## lgals1.2 (Galectin), Xenopus tropicalis

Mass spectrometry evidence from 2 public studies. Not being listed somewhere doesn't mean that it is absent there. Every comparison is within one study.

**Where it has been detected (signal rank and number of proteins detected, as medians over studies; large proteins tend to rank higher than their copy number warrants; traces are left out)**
back skin	rank 4 of 2100 (1 study)
toe tip with claw	rank 38 of 2100 (1 study)
toe tip	rank 43 of 2300 (1 study)

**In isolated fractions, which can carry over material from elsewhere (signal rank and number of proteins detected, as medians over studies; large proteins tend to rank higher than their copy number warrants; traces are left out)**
skin, stratum corneum	rank 75 of 1200 (1 study)

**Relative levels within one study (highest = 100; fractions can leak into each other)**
back skin 100, toe tip with claw 7, toe tip 1

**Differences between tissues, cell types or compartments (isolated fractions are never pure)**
clawless outer toe tips vs back skin — Xenopus tropicalis — 70x lower (n=3)
clawed inner toe tips vs back skin — Xenopus tropicalis — 30x lower (n=3)